A0A287HTW2 (Uncharacterized protein), Hordeum vulgare

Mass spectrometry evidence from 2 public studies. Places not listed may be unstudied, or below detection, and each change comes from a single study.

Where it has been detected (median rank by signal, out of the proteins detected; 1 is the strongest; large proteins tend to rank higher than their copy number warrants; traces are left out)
  root — no. 670 of 1900 (1 study)
  shoot — no. 730 of 1800 (1 study)
  root tip — no. 2400 of 3900 (1 study)